== LAP2 (Leucine aminopeptidase 2, chloroplastic) in Arabidopsis thaliana [Q944P7] ==

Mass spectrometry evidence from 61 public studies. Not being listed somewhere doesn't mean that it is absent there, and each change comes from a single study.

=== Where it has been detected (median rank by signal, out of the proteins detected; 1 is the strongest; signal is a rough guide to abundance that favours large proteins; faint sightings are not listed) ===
- embryo  rank 280 of 1900 (1 study)
- seedling (Arabidopsis thaliana with Actinacidiphila bryophytorum)  rank 350 of 2400 (1 study)
- seedling (Arabidopsis thaliana with Actinacidiphila cocklensis)  rank 360 of 2400 (1 study)
- cell suspension culture  rank 590 of 4800 (1 study)
- rosette  rank 450 of 2500 (5 studies, 430 to 910)
- cultured cells  rank 540 of 3500 (3 studies, 530 to 2300)
- shoot  rank 670 of 4100 (6 studies, 240 to 900)
- leaf  rank 660 of 2700 (12 studies, middle half 560 to 1100)
- whole plant  rank 920 of 4600 (5 studies, 620 to 4000)
- seedling  rank 880 of 3800 (18 studies, middle half 620 to 1600)
- seed  rank 1000 of 4600 (2 studies, 930 to 1100)
- root  rank 1400 of 5700 (6 studies, 970 to 1700)
- leaf epidermis (Arabidopsis thaliana with Fusarium graminearum)  rank 1100 of 3600 (1 study)
- leaf epidermis  rank 1300 of 3700 (1 study)
- dry seed  rank 1600 of 2800 (1 study)

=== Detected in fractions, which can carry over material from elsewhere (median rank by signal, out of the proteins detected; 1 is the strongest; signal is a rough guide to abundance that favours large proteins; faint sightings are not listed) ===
- leaf, chloroplasts  rank 280 of 1400 (1 study)
- leaf apoplast, apoplastic fluid  rank 350 of 1800 (1 study)
- leaf, apoplastic fluid  rank 350 of 1300 (1 study)
- leaf apoplast, apoplastic fluid (Arabidopsis thaliana with Albugo laibachii)  rank 430 of 2000 (1 study)
- leaf apoplast, apoplastic fluid (Arabidopsis thaliana with Albugo candida)  rank 510 of 2000 (1 study)
- hypocotyl, cytosol  rank 640 of 2900 (1 study)
- seed, polysomes  rank 1100 of 5300 (1 study)
- cell suspension culture, soluble fraction  rank 1200 of 6000 (1 study)
- seed, monosomes  rank 1700 of 6300 (1 study)

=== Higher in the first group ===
- 72 h vs 48 h after imbibition — seeds of Arabidopsis thaliana Col-0 — 1.8x (n=3)
- Cvi-0 vs Col-0, imbibed seeds, monosomal fraction — seeds of Arabidopsis thaliana accession Cvi-0 vs seeds of Arabidopsis thaliana accession Col-0 — 2.5x (n=3)
- carbon starvation vs control with carbon — Arabidopsis thaliana Col-0 plants — 1.8x (n=4)
- carbon starvation vs control with carbon, in atg5 knockout — Arabidopsis thaliana plants — 1.5x (n=4)
- carbon starvation vs control with carbon, in atg7 knockout — Arabidopsis thaliana plants — 1.5x (n=4)
- carbon starvation vs control with carbon, in atg8 nine-gene mutant — Arabidopsis thaliana plants — 1.6x (n=4)

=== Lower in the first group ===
- cold (5 °C, 7 days) in the dark vs 20 °C at standard light, both with dexamethasone — leaves of hydroponically grown Arabidopsis thaliana plants carrying dexamethasone-inducible HvCKX2 (DEX:CKX) — 2.2x
- imbibed (48 h) vs freshly harvested seeds, polysomal fraction — seeds of Arabidopsis thaliana accession Col-0 — 3.9x (n=3)
- lincomycin vs untreated, in Col-0 — 6-day-old Arabidopsis thaliana Col-0 seedlings — 2x (n=3)
- lincomycin vs untreated, in gun1-102 mutant — 6-day-old Arabidopsis thaliana gun1-102 mutant seedlings — 2.2x (n=3)